## PF3D7_1234700 (Upregulated in late gametocytes ULG8), Plasmodium falciparum [Q8I575]

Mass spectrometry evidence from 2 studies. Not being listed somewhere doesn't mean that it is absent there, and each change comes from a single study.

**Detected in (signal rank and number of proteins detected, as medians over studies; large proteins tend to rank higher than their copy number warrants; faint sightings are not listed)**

- asexual blood stage (Plasmodium falciparum with Homo sapiens); no. 1000 of 5900 (1 study)
- gametocytes; no. 2200 of 4300 (1 study)

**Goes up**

- GD1 knockout vs wild type, day 3 [Plasmodium falciparum gametocytes in cultured human red blood cells]: 2.3× (n=5)
- GD1 knockout vs wild type, day 5 [Plasmodium falciparum gametocytes in cultured human red blood cells]: 3.2× (n=5)
- DPL deletion vs wild type, day 12 [Plasmodium falciparum IGP2 gametocytes in cultured human red blood cells]: 1.7× (n=4)